== Escherichia coli with editing-deficient versus wild-type isoleucyl-tRNA synthetase, clpB deletion background, norvaline supplemented [1-245 of 491] ==

Escherichia coli expressing an editing-deficient isoleucyl-tRNA synthetase (IleRS) are compared with wild-type IleRS cells. Both strains lack the disaggregase ClpB and were grown with added norvaline. Norvaline is a non-proteinogenic straight-chain amino acid that IleRS can misactivate. Without editing, norvaline is inserted at isoleucine codons.

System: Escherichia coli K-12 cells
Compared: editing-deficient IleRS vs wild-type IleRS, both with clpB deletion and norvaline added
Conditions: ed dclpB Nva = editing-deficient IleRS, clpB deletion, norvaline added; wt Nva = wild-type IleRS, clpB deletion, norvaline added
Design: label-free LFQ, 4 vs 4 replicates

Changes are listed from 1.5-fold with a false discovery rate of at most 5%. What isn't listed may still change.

Of 1921 proteins compared, 220 were higher and 271 lower in “ed dclpB Nva” than in “wt Nva”.

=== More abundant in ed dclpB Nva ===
symbol,protein_name,factor,consistent_replicates
rspB,Starvation-sensing protein RspB,16x,4/4
fxsA,UPF0716 protein FxsA,10x,4/4
ybfA,Uncharacterized protein YbfA,6.6x,4/4
nanA,N-acetylneuraminate lyase,5.9x,4/4
mutM,Formamidopyrimidine-DNA glycosylase,5.5x,4/4
uxuB,D-mannonate oxidoreductase,4.8x,4/4
dnaJ,Chaperone protein DnaJ,4.6x,4/4
gltP,Proton/glutamate-aspartate symporter,4.5x,4/4
csgG,Curli production assembly/transport component CsgG,4.4x,4/4
htpG,Chaperone protein HtpG,4.2x,4/4
dnaK,Chaperone protein DnaK,4x,4/4
nrdD,Anaerobic ribonucleoside-triphosphate reductase,3.9x,4/4
ycjX,Ras-like GTPase YcjX,3.8x,4/4
sdaC,Serine transporter SdaC,3.7x,4/4
hslV,ATP-dependent protease subunit HslV,3.7x,4/4
ibpA,Small heat shock protein IbpA,3.6x,4/4
hslO,33 kDa chaperonin,3.5x,4/4
ymgG,UPF0757 protein YmgG,3.5x,4/4
ycjF,UPF0283 membrane protein YcjF,3.5x,4/4
cdd,Cytidine deaminase,3.4x,4/4
sodC,Superoxide dismutase [Cu-Zn],3.4x,4/4
groEL,Chaperonin GroEL,3.3x,4/4
groES,Co-chaperonin GroES,3.3x,4/4
ybeD,UPF0250 protein YbeD,3.3x,4/4
fadE,Acyl-coenzyme A dehydrogenase,3.1x,4/4
yhhA,Uncharacterized protein YhhA,3.1x,4/4
ymgD,Uncharacterized protein YmgD,3x,4/4
lon,Lon protease,3x,4/4
gntT,High-affinity gluconate transporter,3x,4/4
hslJ,Heat shock protein HslJ,3x,4/4
betB,Betaine aldehyde dehydrogenase,2.9x,4/4
mdtK,Multidrug resistance protein MdtK,2.8x,3/3
yodD,Uncharacterized protein YodD,2.8x,4/4
clpA,ATP-dependent Clp protease ATP-binding subunit ClpA,2.8x,4/4
csgD,CsgBAC operon transcriptional regulatory protein,2.7x,4/4
rpoS,RNA polymerase sigma factor RpoS,2.7x,4/4
betT,High-affinity choline transport protein,2.7x,4/4
cysH,Phosphoadenosine 5'-phosphosulfate reductase,2.7x,4/4
alsB,D-allose-binding periplasmic protein,2.7x,4/4
yqhD,NADPH-dependent aldehyde reductase YqhD,2.6x,4/4
slyB,Outer membrane lipoprotein SlyB,2.6x,4/4
cnoX,Chaperedoxin,2.6x,4/4
ackA,Acetate kinase,2.6x,4/4
ldhA,D-lactate dehydrogenase,2.5x,4/4
yrfG,GMP/IMP nucleotidase YrfG,2.5x,3/3
bioB,Biotin synthase,2.5x,4/4
zntA,Zinc/cadmium/lead-transporting P-type ATPase,2.4x,4/4
pflA,Pyruvate formate-lyase 1-activating enzyme,2.4x,4/4
ybgS,Uncharacterized protein YbgS,2.4x,4/4
ilvN,Acetolactate synthase isozyme 1 small subunit,2.4x,4/4
cysA,Sulfate/thiosulfate import ATP-binding protein CysA,2.4x,4/4
hslU,ATP-dependent protease ATPase subunit HslU,2.4x,4/4
leuB,3-isopropylmalate dehydrogenase,2.3x,4/4
grpE,Protein GrpE,2.3x,4/4
idi,Isopentenyl-diphosphate Delta-isomerase,2.3x,3/3
uxuA,Mannonate dehydratase,2.3x,4/4
nanM,N-acetylneuraminate epimerase,2.2x,4/4
dedA,Protein DedA,2.2x,2/2
bioD1,ATP-dependent dethiobiotin synthetase BioD 1,2.2x,4/4
speB,Agmatinase,2.2x,4/4
uspG,Universal stress protein UP12,2.2x,4/4
ilvG,Putative acetolactate synthase isozyme 2 large subunit,2.2x,4/4
ygdI,Uncharacterized lipoprotein YgdI,2.2x,4/4
manZ,PTS system mannose-specific EIID component,2.1x,4/4
glpD,Aerobic glycerol-3-phosphate dehydrogenase,2.1x,4/4
ybhG,UPF0194 membrane protein YbhG,2.1x,4/4
ileS,Isoleucine--tRNA ligase,2.1x,4/4
ybeL,Uncharacterized protein YbeL,2.1x,4/4
cysP,Thiosulfate-binding protein,2.1x,4/4
yciN,Protein YciN,2.1x,4/4
ydeI,Uncharacterized protein YdeI,2.1x,4/4
deoA,Thymidine phosphorylase,2.1x,4/4
rlmE,Ribosomal RNA large subunit methyltransferase E,2.1x,4/4
manY,PTS system mannose-specific EIIC component,2x,4/4
rbsD,D-ribose pyranase,2x,4/4
uxaC,Uronate isomerase,2x,4/4
yjbJ,UPF0337 protein YjbJ,2x,4/4
pepB,Peptidase B,2x,4/4
sra,Stationary-phase-induced ribosome-associated protein,2x,4/4
yaiA,Uncharacterized protein YaiA,2x,4/4
yegP,UPF0339 protein YegP,2x,4/4
ybhB,UPF0098 protein YbhB,2x,4/4
speE,Polyamine aminopropyltransferase,2x,4/4
loiP,Metalloprotease LoiP,2x,4/4
lipA,Lipoyl synthase,2x,4/4
gltS,Sodium/glutamate symporter,1.9x,3/3
pta,Phosphate acetyltransferase,1.9x,4/4
bioF,8-amino-7-oxononanoate synthase,1.9x,4/4
hchA,Protein/nucleic acid deglycase 1,1.9x,4/4
ydcL,Uncharacterized lipoprotein YdcL,1.9x,4/4
moaE,Molybdopterin synthase catalytic subunit,1.9x,4/4
rbsA,Ribose import ATP-binding protein RbsA,1.9x,4/4
lapA,Lipopolysaccharide assembly protein A,1.9x,4/4
yccX,Acylphosphatase,1.9x,4/4
tcyP,L-cystine transporter TcyP,1.9x,4/4
ydcH,Uncharacterized protein YdcH,1.9x,2/2
ihfA,Integration host factor subunit alpha,1.9x,4/4
hdhA,7alpha-hydroxysteroid dehydrogenase,1.9x,4/4
lysU,"Lysine--tRNA ligase, heat inducible",1.9x,4/4
ybeZ,PhoH-like protein,1.9x,4/4
tcyJ,L-cystine-binding protein TcyJ,1.9x,4/4
speD,S-adenosylmethionine decarboxylase proenzyme,1.9x,4/4
hmp,Flavohemoprotein,1.8x,4/4
grxB,Glutaredoxin 2,1.8x,4/4
ygaP,Thiosulfate sulfurtransferase YgaP,1.8x,4/4
cysQ,"3'(2'),5'-bisphosphate nucleotidase CysQ",1.8x,4/4
ispH,4-hydroxy-3-methylbut-2-enyl diphosphate reductase,1.8x,4/4
chaA,Sodium-potassium/proton antiporter ChaA,1.8x,4/4
hfq,RNA-binding protein Hfq,1.8x,4/4
clpP,ATP-dependent Clp protease proteolytic subunit,1.8x,3/3
ybhF,Probable multidrug ABC transporter ATP-binding protein YbhF,1.8x,4/4
raiA,Ribosome-associated inhibitor A,1.8x,4/4
dsdA,D-serine dehydratase,1.8x,4/4
yedP,Mannosyl-3-phosphoglycerate phosphatase,1.8x,4/4
pspA,Phage shock protein A,1.8x,4/4
pspB,Phage shock protein B,1.8x,4/4
cpxP,Periplasmic protein CpxP,1.8x,4/4

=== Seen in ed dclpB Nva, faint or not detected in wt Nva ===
gene,description,replicates_detected
rspA,Starvation-sensing protein RspA,4/4
yiaG,Uncharacterized HTH-type transcriptional regulator YiaG,4/4

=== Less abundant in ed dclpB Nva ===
gene,protein,factor,consistent_replicates
puuC,NADP/NAD-dependent aldehyde dehydrogenase PuuC,19x,4/4
mdtF,Multidrug resistance protein MdtF,14x,3/3
mdtE,Multidrug resistance protein MdtE,13x,4/4
puuB,Gamma-glutamylputrescine oxidoreductase,13x,4/4
ybiX,PKHD-type hydroxylase YbiX,12x,3/3
hdeD,Protein HdeD,11x,4/4
gadB,Glutamate decarboxylase beta,9x,4/4
slp,Outer membrane protein Slp,8.6x,4/4
puuE,4-aminobutyrate aminotransferase PuuE,8.2x,4/4
entC,Isochorismate synthase EntC,7.8x,4/4
gadA,Glutamate decarboxylase alpha,7.5x,3/3
hdeB,Acid stress chaperone HdeB,7.2x,4/4
cusA,Cation efflux system protein CusA,7.1x,4/4
fiu,Catecholate siderophore receptor Fiu,6.9x,4/4
gatZ,"D-tagatose-1,6-bisphosphate aldolase subunit GatZ",6.8x,4/4
gadC,Glutamate/gamma-aminobutyrate antiporter,6.4x,4/4
entB,Enterobactin synthase component B,6x,4/4
cirA,Colicin I receptor,5.8x,4/4
puuA,Gamma-glutamylputrescine synthetase PuuA,5.8x,4/4
puuR,HTH-type transcriptional regulator PuuR,5.1x,3/3
rimO,Ribosomal protein uS12 methylthiotransferase RimO,4.5x,4/4
fepA,Ferrienterobactin receptor,4.5x,4/4
ydcI,Uncharacterized HTH-type transcriptional regulator YdcI,4.3x,3/3
entF,Enterobactin synthase component F,4.1x,4/4
puuD,Gamma-glutamyl-gamma-aminobutyrate hydrolase PuuD,3.9x,4/4
aroF,"Phospho-2-dehydro-3-deoxyheptonate aldolase, Tyr-sensitive",3.9x,4/4
efeB,Deferrochelatase,3.9x,4/4
entE,Enterobactin synthase component E,3.8x,4/4
rstA,Transcriptional regulatory protein RstA,3.8x,4/4
evgA,DNA-binding transcriptional activator EvgA,3.7x,4/4
fepC,Ferric enterobactin transport ATP-binding protein FepC,3.7x,3/3
entA,"2,3-dihydro-2,3-dihydroxybenzoate dehydrogenase",3.6x,4/4
evgS,Sensor protein EvgS,3.4x,3/3
gatY,"D-tagatose-1,6-bisphosphate aldolase subunit GatY",3.4x,4/4
gatA,PTS system galactitol-specific EIIA component,3.3x,4/4
rlhA,23S rRNA 5-hydroxycytidine C2501 synthase,3.3x,3/3
cusB,Cation efflux system protein CusB,3.3x,4/4
glf,UDP-galactopyranose mutase,3.2x,4/4
cusC,Cation efflux system protein CusC,3.2x,4/4
aas,Bifunctional protein Aas,3.1x,4/4
fimC,Chaperone protein FimC,3.1x,4/4
lysC,Lysine-sensitive aspartokinase 3,3x,4/4
bisC,Biotin sulfoxide reductase,2.9x,4/4
aldA,Lactaldehyde dehydrogenase,2.9x,4/4
gatD,Galactitol 1-phosphate 5-dehydrogenase,2.9x,4/4
yebV,Uncharacterized protein YebV,2.9x,3/3
metE,5-methyltetrahydropteroyltriglutamate--homocysteine methyltransferase,2.8x,4/4
rbbA,Ribosome-associated ATPase,2.8x,4/4
glgP,Glycogen phosphorylase,2.7x,4/4
argA,Amino-acid acetyltransferase,2.7x,4/4
glgC,Glucose-1-phosphate adenylyltransferase,2.6x,4/4
sthA,Soluble pyridine nucleotide transhydrogenase,2.6x,4/4
lysP,Lysine-specific permease LysP,2.6x,4/4
dcm,DNA-cytosine methyltransferase,2.6x,4/4
glgX,Glycogen debranching enzyme,2.6x,4/4
rfbC,"dTDP-4-dehydrorhamnose 3,5-epimerase",2.6x,4/4
ubiT,Ubiquinone biosynthesis accessory factor UbiT,2.5x,4/4
acnB,Aconitate hydratase B,2.5x,4/4
metH,Methionine synthase,2.5x,4/4
katE,Catalase HPII,2.5x,4/4
exoX,Exodeoxyribonuclease 10,2.5x,3/3
tyrA,T-protein,2.4x,4/4
ilvH,Acetolactate synthase isozyme 3 small subunit,2.4x,4/4
gsk,Guanosine-inosine kinase,2.4x,4/4
fadR,Fatty acid metabolism regulator protein,2.4x,4/4
rclA,Probable pyridine nucleotide-disulfide oxidoreductase RclA,2.3x,4/4
yajD,Putative HNH nuclease YajD,2.3x,4/4
fhuE,Hydroxamate siderophore receptor FhuE,2.3x,4/4
cspA,Cold shock protein CspA,2.3x,4/4
mdoB,Phosphoglycerol transferase I,2.3x,4/4
dgcE,Probable diguanylate cyclase DgcE,2.3x,3/3
ylaC,Inner membrane protein YlaC,2.3x,3/3
yfdH,Prophage bactoprenol glucosyl transferase homolog,2.3x,4/4
dnaB,Replicative DNA helicase DnaB,2.3x,4/4
ppx,Exopolyphosphatase,2.3x,4/4
waaJ,"Lipopolysaccharide 1,2-glucosyltransferase",2.3x,3/3
digH,Glycosyl hydrolase DigH,2.3x,3/3
codB,Cytosine permease,2.2x,4/4
sucD,Succinate--CoA ligase [ADP-forming] subunit alpha,2.2x,4/4
ascG,HTH-type transcriptional regulator AscG,2.2x,3/3
patD,Gamma-aminobutyraldehyde dehydrogenase,2.2x,4/4
yciW,Uncharacterized protein YciW,2.2x,3/3
plaP,Low-affinity putrescine importer PlaP,2.2x,3/3
mrr,Type IV methyl-directed restriction enzyme EcoKMrr,2.2x,4/4
sucC,Succinate--CoA ligase [ADP-forming] subunit beta,2.1x,4/4
alaA,Glutamate-pyruvate aminotransferase AlaA,2.1x,4/4
pqqL,Probable zinc protease PqqL,2.1x,4/4
hcxB,Hydroxycarboxylate dehydrogenase B,2.1x,4/4
sufB,Iron-sulfur cluster assembly protein SufB,2.1x,4/4
ybjX,Uncharacterized protein YbjX,2.1x,3/3
plsX,Phosphate acyltransferase,2.1x,4/4
yjjU,Uncharacterized protein YjjU,2.1x,4/4
uidR,HTH-type transcriptional regulator UidR,2.1x,2/2
cfa,Cyclopropane-fatty-acyl-phospholipid synthase,2.1x,4/4
gatC,PTS system galactitol-specific EIIC component,2.1x,4/4
malT,HTH-type transcriptional regulator MalT,2.1x,4/4
yhiI,Uncharacterized protein YhiI,2.1x,4/4
ucpA,Oxidoreductase UcpA,2.1x,3/3
ampD,"1,6-anhydro-N-acetylmuramyl-L-alanine amidase AmpD",2.1x,4/4
nadB,L-aspartate oxidase,2.1x,4/4
kch,Voltage-gated potassium channel Kch,2.1x,4/4
metR,HTH-type transcriptional regulator MetR,2.1x,4/4
maeA,NAD-dependent malic enzyme,2.1x,4/4
malY,Protein MalY,2x,4/4
appA,Phytase AppA,2x,3/3
proV,Glycine betaine/proline betaine transport system ATP-binding protein ProV,2x,4/4
mprA,Transcriptional repressor MprA,2x,3/3
fhuC,Iron(3+)-hydroxamate import ATP-binding protein FhuC,2x,4/4
argF,Ornithine carbamoyltransferase subunit F,2x,4/4
yddB,Uncharacterized protein YddB,2x,4/4
hexR,HTH-type transcriptional regulator HexR,2x,3/3
rfbB,"dTDP-glucose 4,6-dehydratase 1",2x,4/4
cusS,Sensor histidine kinase CusS,2x,3/3
epd,D-erythrose-4-phosphate dehydrogenase,2x,4/4
wbbI,"Beta-1,6-galactofuranosyltransferase WbbI",2x,4/4
rfbA,Glucose-1-phosphate thymidylyltransferase 1,2x,4/4
aidB,Putative acyl-CoA dehydrogenase AidB,2x,4/4

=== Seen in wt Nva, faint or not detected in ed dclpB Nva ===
gene,name,replicates_detected
gadE,Transcriptional regulator GadE,4/4
lpxD,UDP-3-O-(3-hydroxymyristoyl)glucosamine N-acyltransferase,4/4
secE,Protein translocase subunit SecE,4/4
glnK,Nitrogen regulatory protein GlnK,4/4
fes,Iron(III) enterobactin esterase,4/4
shiA,Shikimate transporter,4/4
dgcM,Diguanylate cyclase DgcM,4/4
dcuR,Transcriptional regulatory protein DcuR,4/4
topB,DNA topoisomerase 3,4/4

Chaperones and proteases (DnaK, DnaJ, HtpG, GroEL, GroES, IbpA, HslV, HslO, HslU, Lon) are higher in the editing-deficient strain. The glutamate-dependent acid-resistance system and the enterobactin siderophore pathway are lower. The putrescine utilisation pathway (PuuA, PuuB, PuuC, PuuD, PuuE and its regulator PuuR) is also strongly reduced.